# Oryza sativa Os04g0591000 – OSJNBa0086O06.22 protein [Q7F9Y6]

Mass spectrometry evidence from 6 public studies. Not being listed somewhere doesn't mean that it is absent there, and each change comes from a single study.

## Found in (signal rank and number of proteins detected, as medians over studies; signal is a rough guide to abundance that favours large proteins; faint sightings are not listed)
- seedling [rank 790 of 4200 (1 study)]
- leaf [rank 1200 of 7700 (4 studies, 840 to 4000)]
- shoot [rank 2400 of 4300 (1 study)]
- shoot (Oryza sativa with Rhizoctonia solani) [rank 2500 of 4300 (1 study)]